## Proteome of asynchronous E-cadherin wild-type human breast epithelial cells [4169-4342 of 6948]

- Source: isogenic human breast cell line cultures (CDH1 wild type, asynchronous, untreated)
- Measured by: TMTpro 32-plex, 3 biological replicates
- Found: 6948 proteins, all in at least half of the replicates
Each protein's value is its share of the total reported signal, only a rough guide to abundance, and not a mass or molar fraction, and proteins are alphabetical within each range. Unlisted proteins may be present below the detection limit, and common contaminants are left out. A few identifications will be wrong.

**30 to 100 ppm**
{"gene": "ADAM17", "protein_id": "P78536", "name": "Disintegrin and metalloproteinase domain-containing protein 17"}
{"gene": "ADGRE5", "protein_id": "P48960", "name": "Adhesion G protein-coupled receptor E5"}
{"gene": "AIFM2", "protein_id": "Q9BRQ8", "name": "Ferroptosis suppressor protein 1"}
{"gene": "AK6", "protein_id": "Q9Y3D8", "name": "Adenylate kinase isoenzyme 6"}
{"gene": "ALOX15B", "protein_id": "O15296", "name": "Polyunsaturated fatty acid lipoxygenase ALOX15B"}
{"gene": "ANKMY2", "protein_id": "Q8IV38", "name": "Ankyrin repeat and MYND domain-containing protein 2"}
{"gene": "ANKRD54", "protein_id": "Q6NXT1", "name": "Ankyrin repeat domain-containing protein 54"}
{"gene": "ARPIN", "protein_id": "Q7Z6K5", "name": "Arpin"}
{"gene": "ARPP19", "protein_id": "P56211", "name": "cAMP-regulated phosphoprotein 19"}
{"gene": "ATP11B", "protein_id": "Q9Y2G3", "name": "Phospholipid-transporting ATPase IF"}
{"gene": "BACH1", "protein_id": "O14867", "name": "Transcription regulator protein BACH1"}
{"gene": "BAG1", "protein_id": "Q99933", "name": "BAG family molecular chaperone regulator 1"}
{"gene": "BCL10", "protein_id": "O95999", "name": "B-cell lymphoma/leukemia 10"}
{"gene": "BECN1", "protein_id": "Q14457", "name": "Beclin-1"}
{"gene": "BIRC5", "protein_id": "O15392", "name": "Baculoviral IAP repeat-containing protein 5"}
{"gene": "BLM", "protein_id": "P54132", "name": "RecQ-like DNA helicase BLM"}
{"gene": "BLOC1S1", "protein_id": "P78537", "name": "Biogenesis of lysosome-related organelles complex 1 subunit 1"}
{"gene": "BRCA1", "protein_id": "P38398", "name": "Breast cancer type 1 susceptibility protein"}
{"gene": "BSDC1", "protein_id": "Q9NW68", "name": "BSD domain-containing protein 1"}
{"gene": "BTBD8", "protein_id": "Q5XKL5", "name": "BTB/POZ domain-containing protein 8"}
{"gene": "BTN2A1", "protein_id": "Q7KYR7", "name": "Butyrophilin subfamily 2 member A1"}
{"gene": "BUB1", "protein_id": "O43683", "name": "Mitotic checkpoint serine/threonine-protein kinase BUB1"}
{"gene": "C2orf49", "protein_id": "Q9BVC5", "name": "Ashwin"}
{"gene": "CACTIN", "protein_id": "Q8WUQ7", "name": "Splicing factor Cactin"}
{"gene": "CASC3", "protein_id": "O15234", "name": "Protein CASC3"}
{"gene": "CASP7", "protein_id": "P55210", "name": "Caspase-7"}
{"gene": "CASP8AP2", "protein_id": "Q9UKL3", "name": "CASP8-associated protein 2"}
{"gene": "CCNA2", "protein_id": "P20248", "name": "Cyclin-A2"}
{"gene": "CD14", "protein_id": "P08571", "name": "Monocyte differentiation antigen CD14"}
{"gene": "CDC25C", "protein_id": "P30307", "name": "M-phase inducer phosphatase 3"}
{"gene": "CDCA3", "protein_id": "Q99618", "name": "Cell division cycle-associated protein 3"}
{"gene": "CDK5RAP1", "protein_id": "Q96SZ6", "name": "Mitochondrial tRNA methylthiotransferase CDK5RAP1"}
{"gene": "CHKA", "protein_id": "P35790", "name": "Choline kinase alpha"}
{"gene": "CKAP2", "protein_id": "Q8WWK9", "name": "Cytoskeleton-associated protein 2"}
{"gene": "CLCA2", "protein_id": "Q9UQC9", "name": "Calcium-activated chloride channel regulator 2"}
{"gene": "CNBP", "protein_id": "P62633", "name": "CCHC-type zinc finger nucleic acid binding protein"}
{"gene": "COMMD1", "protein_id": "Q8N668", "name": "COMM domain-containing protein 1"}
{"gene": "COMMD7", "protein_id": "Q86VX2", "name": "COMM domain-containing protein 7"}
{"gene": "COPZ1", "protein_id": "P61923", "name": "Coatomer subunit zeta-1"}
{"gene": "COQ6", "protein_id": "Q9Y2Z9", "name": "Ubiquinone biosynthesis monooxygenase COQ6, mitochondrial"}
{"gene": "CORO2A", "protein_id": "Q92828", "name": "Coronin-2A"}
{"gene": "COX4I1", "protein_id": "P13073", "name": "Cytochrome c oxidase subunit 4 isoform 1, mitochondrial"}
{"gene": "CPAP", "protein_id": "Q9HC77", "name": "Centrosomal P4.1-associated protein"}
{"gene": "CRABP2", "protein_id": "P29373", "name": "Cellular retinoic acid-binding protein 2"}
{"gene": "CYFIP2", "protein_id": "Q96F07", "name": "Cytoplasmic FMR1-interacting protein 2"}
{"gene": "DDHD1", "protein_id": "Q8NEL9", "name": "Phospholipase DDHD1"}
{"gene": "DHX40", "protein_id": "Q8IX18", "name": "Probable ATP-dependent RNA helicase DHX40"}
{"gene": "DSCC1", "protein_id": "Q9BVC3", "name": "Sister chromatid cohesion protein DCC1"}
{"gene": "DUSP23", "protein_id": "Q9BVJ7", "name": "Dual specificity protein phosphatase 23"}
{"gene": "EEF1AKMT4-ECE2", "protein_id": "P0DPD8", "name": "EEF1AKMT4-ECE2 readthrough transcript protein"}
{"gene": "ELAVL2", "protein_id": "Q12926", "name": "ELAV-like protein 2"}
{"gene": "ELMOD2", "protein_id": "Q8IZ81", "name": "ELMO domain-containing protein 2"}
{"gene": "EPCAM", "protein_id": "P16422", "name": "Epithelial cell adhesion molecule"}
{"gene": "FAM8A1", "protein_id": "Q9UBU6", "name": "Protein FAM8A1"}
{"gene": "FBXO22", "protein_id": "Q8NEZ5", "name": "F-box only protein 22"}
{"gene": "FBXO7", "protein_id": "Q9Y3I1", "name": "F-box only protein 7"}
{"gene": "FTH1", "protein_id": "P02794", "name": "Ferritin heavy chain"}
{"gene": "GBA2", "protein_id": "Q9HCG7", "name": "Non-lysosomal glucosylceramidase"}
{"gene": "GCDH", "protein_id": "Q92947", "name": "Glutaryl-CoA dehydrogenase, mitochondrial"}
{"gene": "GCSH", "protein_id": "P23434", "name": "Glycine cleavage system H protein, mitochondrial"}
{"gene": "GFOD2", "protein_id": "Q3B7J2", "name": "Glucose-fructose oxidoreductase domain-containing protein 2"}
{"gene": "GFPT2", "protein_id": "O94808", "name": "Glutamine--fructose-6-phosphate aminotransferase [isomerizing] 2"}
{"gene": "GNB1", "protein_id": "P62873", "name": "Guanine nucleotide-binding protein G(I)/G(S)/G(T) subunit beta-1"}
{"gene": "H1-0", "protein_id": "P07305", "name": "Histone H1.0"}
{"gene": "HACD2", "protein_id": "Q6Y1H2", "name": "Very-long-chain (3R)-3-hydroxyacyl-CoA dehydratase 2"}
{"gene": "HPS6", "protein_id": "Q86YV9", "name": "BLOC-2 complex member HPS6"}
{"gene": "HYCC1", "protein_id": "Q9BYI3", "name": "Hyccin"}
{"gene": "HYI", "protein_id": "Q5T013", "name": "Putative hydroxypyruvate isomerase"}
{"gene": "IFT56", "protein_id": "A0AVF1", "name": "Intraflagellar transport protein 56"}
{"gene": "IFT81", "protein_id": "Q8WYA0", "name": "Intraflagellar transport protein 81 homolog"}
{"gene": "IMP3", "protein_id": "Q9NV31", "name": "U3 small nucleolar ribonucleoprotein protein IMP3"}
{"gene": "INO80C", "protein_id": "Q6PI98", "name": "INO80 complex subunit C"}
{"gene": "INPP5D", "protein_id": "Q92835", "name": "Phosphatidylinositol 3,4,5-trisphosphate 5-phosphatase 1"}
{"gene": "INTS12", "protein_id": "Q96CB8", "name": "Integrator complex subunit 12"}
{"gene": "INTS5", "protein_id": "Q6P9B9", "name": "Integrator complex subunit 5"}
{"gene": "IVL", "protein_id": "P07476", "name": "Involucrin"}
{"gene": "KDM5B", "protein_id": "Q9UGL1", "name": "Lysine-specific demethylase 5B"}
{"gene": "L3MBTL3", "protein_id": "Q96JM7", "name": "Lethal(3)malignant brain tumor-like protein 3"}
{"gene": "LRCH4", "protein_id": "O75427", "name": "Leucine-rich repeat and calponin homology domain-containing protein 4"}
{"gene": "MAP7", "protein_id": "Q14244", "name": "Ensconsin"}
{"gene": "MAPKBP1", "protein_id": "O60336", "name": "Mitogen-activated protein kinase-binding protein 1"}
{"gene": "MAPRE2", "protein_id": "Q15555", "name": "Microtubule-associated protein RP/EB family member 2"}
{"gene": "MDM2", "protein_id": "Q00987", "name": "E3 ubiquitin-protein ligase Mdm2"}
{"gene": "MICALL2", "protein_id": "Q8IY33", "name": "MICAL-like protein 2"}
{"gene": "MICU1", "protein_id": "Q9BPX6", "name": "Calcium uptake protein 1, mitochondrial"}
{"gene": "MICU2", "protein_id": "Q8IYU8", "name": "Calcium uptake protein 2, mitochondrial"}
{"gene": "MOB3A", "protein_id": "Q96BX8", "name": "MOB kinase activator 3A"}
{"gene": "MRPL27", "protein_id": "Q9P0M9", "name": "Large ribosomal subunit protein bL27m"}
{"gene": "MRPS12", "protein_id": "O15235", "name": "Small ribosomal subunit protein uS12m"}
{"gene": "MSL1", "protein_id": "Q68DK7", "name": "Male-specific lethal 1 homolog"}
{"gene": "MTBP", "protein_id": "Q96DY7", "name": "Mdm2-binding protein"}
{"gene": "MTERF4", "protein_id": "Q7Z6M4", "name": "Transcription termination factor 4, mitochondrial"}
{"gene": "MTHFR", "protein_id": "P42898", "name": "Methylenetetrahydrofolate reductase (NADPH)"}
{"gene": "MTSS2", "protein_id": "Q765P7", "name": "Protein MTSS 2"}
{"gene": "MYO9A", "protein_id": "B2RTY4", "name": "Unconventional myosin-IXa"}
{"gene": "NBR1", "protein_id": "Q14596", "name": "Next to BRCA1 gene 1 protein"}
{"gene": "NCKIPSD", "protein_id": "Q9NZQ3", "name": "NCK-interacting protein with SH3 domain"}
{"gene": "NCOA7", "protein_id": "Q8NI08", "name": "Nuclear receptor coactivator 7"}
{"gene": "NDUFAF5", "protein_id": "Q5TEU4", "name": "Arginine-hydroxylase NDUFAF5, mitochondrial"}
{"gene": "NMT2", "protein_id": "O60551", "name": "Glycylpeptide N-tetradecanoyltransferase 2"}
{"gene": "NOPCHAP1", "protein_id": "Q8N5I9", "name": "NOP protein chaperone 1"}
{"gene": "NT5C2", "protein_id": "P49902", "name": "Cytosolic purine 5'-nucleotidase"}
{"gene": "NT5DC2", "protein_id": "Q9H857", "name": "5'-nucleotidase domain-containing protein 2"}
{"gene": "NTHL1", "protein_id": "P78549", "name": "Endonuclease III-like protein 1"}
{"gene": "NUDT9", "protein_id": "Q9BW91", "name": "ADP-ribose pyrophosphatase, mitochondrial"}
{"gene": "OCIAD1", "protein_id": "Q9NX40", "name": "OCIA domain-containing protein 1"}
{"gene": "OCIAD2", "protein_id": "Q56VL3", "name": "OCIA domain-containing protein 2"}
{"gene": "PAFAH1B3", "protein_id": "Q15102", "name": "Platelet-activating factor acetylhydrolase IB subunit alpha1"}
{"gene": "PCYT2", "protein_id": "Q99447", "name": "Ethanolamine-phosphate cytidylyltransferase"}
{"gene": "PDPK1", "protein_id": "O15530", "name": "3-phosphoinositide-dependent protein kinase 1"}
{"gene": "PDSS2", "protein_id": "Q86YH6", "name": "All trans-polyprenyl-diphosphate synthase PDSS2"}
{"gene": "PEPD", "protein_id": "P12955", "name": "Xaa-Pro dipeptidase"}
{"gene": "PHF8", "protein_id": "Q9UPP1", "name": "Histone lysine demethylase PHF8"}
{"gene": "PIPSL", "protein_id": "A2A3N6", "name": "Putative PIP5K1A and PSMD4-like protein"}
{"gene": "PITPNM1", "protein_id": "O00562", "name": "Membrane-associated phosphatidylinositol transfer protein 1"}
{"gene": "PMF1", "protein_id": "Q6P1K2", "name": "Polyamine-modulated factor 1"}
{"gene": "POMK", "protein_id": "Q9H5K3", "name": "Protein O-mannose kinase"}
{"gene": "PRKACA", "protein_id": "P17612", "name": "cAMP-dependent protein kinase catalytic subunit alpha"}
{"gene": "PRPS1", "protein_id": "P60891", "name": "Ribose-phosphate pyrophosphokinase 1"}
{"gene": "PSMG4", "protein_id": "Q5JS54", "name": "Proteasome assembly chaperone 4"}
{"gene": "RAB4A", "protein_id": "P20338", "name": "Ras-related protein Rab-4A"}
{"gene": "RANBP6", "protein_id": "O60518", "name": "Ran-binding protein 6"}
{"gene": "RASA2", "protein_id": "Q15283", "name": "Ras GTPase-activating protein 2"}
{"gene": "RC3H2", "protein_id": "Q9HBD1", "name": "Roquin-2"}
{"gene": "RDH13", "protein_id": "Q8NBN7", "name": "Retinol dehydrogenase 13"}
{"gene": "RECQL4", "protein_id": "O94761", "name": "ATP-dependent DNA helicase Q4"}
{"gene": "RFX3", "protein_id": "P48380", "name": "Transcription factor RFX3"}
{"gene": "RINT1", "protein_id": "Q6NUQ1", "name": "RAD50-interacting protein 1"}
{"gene": "RRAGC", "protein_id": "Q9HB90", "name": "Ras-related GTP-binding protein C"}
{"gene": "RRAS2", "protein_id": "P62070", "name": "Ras-related protein R-Ras2"}
{"gene": "SARNP", "protein_id": "P82979", "name": "SAP domain-containing ribonucleoprotein"}
{"gene": "SCARB1", "protein_id": "Q8WTV0", "name": "Scavenger receptor class B member 1"}
{"gene": "SCRN1", "protein_id": "Q12765", "name": "Secernin-1"}
{"gene": "SH2D4A", "protein_id": "Q9H788", "name": "SH2 domain-containing protein 4A"}
{"gene": "SLC39A10", "protein_id": "Q9ULF5", "name": "Zinc transporter ZIP10"}
{"gene": "SMARCAL1", "protein_id": "Q9NZC9", "name": "SWI/SNF-related matrix-associated actin-dependent regulator of chromatin subfamily A-like protein 1"}
{"gene": "SNRPD1", "protein_id": "P62314", "name": "Small nuclear ribonucleoprotein Sm D1"}
{"gene": "SNRPD3", "protein_id": "P62318", "name": "Small nuclear ribonucleoprotein Sm D3"}
{"gene": "SNTB2", "protein_id": "Q13425", "name": "Beta-2-syntrophin"}
{"gene": "SOD1", "protein_id": "P00441", "name": "Superoxide dismutase [Cu-Zn]"}
{"gene": "SORL1", "protein_id": "Q92673", "name": "Sortilin-related receptor"}
{"gene": "SOX15", "protein_id": "O60248", "name": "Transcription factor SOX-15"}
{"gene": "STARD7", "protein_id": "Q9NQZ5", "name": "StAR-related lipid transfer protein 7, mitochondrial"}
{"gene": "STK38L", "protein_id": "Q9Y2H1", "name": "Serine/threonine-protein kinase 38-like"}
{"gene": "STRADA", "protein_id": "Q7RTN6", "name": "STE20-related kinase adapter protein alpha"}
{"gene": "SUSD2", "protein_id": "Q9UGT4", "name": "Sushi domain-containing protein 2"}
{"gene": "TAF9", "protein_id": "Q16594", "name": "Transcription initiation factor TFIID subunit 9"}
{"gene": "TEX30", "protein_id": "Q5JUR7", "name": "Testis-expressed protein 30"}
{"gene": "TGFBR2", "protein_id": "P37173", "name": "TGF-beta receptor type-2"}
{"gene": "THUMPD3", "protein_id": "Q9BV44", "name": "tRNA (guanine(6)-N(2))-methyltransferase THUMP3"}
{"gene": "TIPRL", "protein_id": "O75663", "name": "TIP41-like protein"}
{"gene": "TM9SF1", "protein_id": "O15321", "name": "Transmembrane 9 superfamily member 1"}
{"gene": "TP53RK", "protein_id": "Q96S44", "name": "EKC/KEOPS complex subunit TP53RK"}
{"gene": "TRIM11", "protein_id": "Q96F44", "name": "E3 ubiquitin-protein ligase TRIM11"}
{"gene": "TRMT10A", "protein_id": "Q8TBZ6", "name": "tRNA methyltransferase 10 homolog A"}
{"gene": "TRMT61A", "protein_id": "Q96FX7", "name": "tRNA (adenine(58)-N(1))-methyltransferase catalytic subunit TRMT61A"}
{"gene": "TTC19", "protein_id": "Q6DKK2", "name": "Tetratricopeptide repeat protein 19, mitochondrial"}
{"gene": "TTI2", "protein_id": "Q6NXR4", "name": "TELO2-interacting protein 2"}
{"gene": "TXNDC15", "protein_id": "Q96J42", "name": "Thioredoxin domain-containing protein 15"}
{"gene": "TXNRD3", "protein_id": "Q86VQ6", "name": "Thioredoxin reductase 3"}
{"gene": "UBE3B", "protein_id": "Q7Z3V4", "name": "Ubiquitin-protein ligase E3B"}
{"gene": "UMAD1", "protein_id": "C9J7I0", "name": "UBAP1-MVB12-associated (UMA)-domain containing protein 1"}
{"gene": "UNK", "protein_id": "Q9C0B0", "name": "RING finger protein unkempt homolog"}
{"gene": "URGCP", "protein_id": "Q8TCY9", "name": "Up-regulator of cell proliferation"}
{"gene": "USP3", "protein_id": "Q9Y6I4", "name": "Ubiquitin carboxyl-terminal hydrolase 3"}
{"gene": "UXT", "protein_id": "Q9UBK9", "name": "Protein UXT"}
{"gene": "WASL", "protein_id": "O00401", "name": "Actin nucleation-promoting factor WASL"}
{"gene": "WDR4", "protein_id": "P57081", "name": "tRNA (guanine-N(7)-)-methyltransferase non-catalytic subunit WDR4"}
{"gene": "YJU2", "protein_id": "Q9BW85", "name": "Splicing factor YJU2"}
{"gene": "ZBTB21", "protein_id": "Q9ULJ3", "name": "Zinc finger and BTB domain-containing protein 21"}
{"gene": "ZFAND5", "protein_id": "O76080", "name": "AN1-type zinc finger protein 5"}
{"gene": "ZHX1", "protein_id": "Q9UKY1", "name": "Zinc fingers and homeoboxes protein 1"}
{"gene": "ZNF280C", "protein_id": "Q8ND82", "name": "Zinc finger protein 280C"}
{"gene": "ZNF593", "protein_id": "O00488", "name": "Zinc finger protein 593"}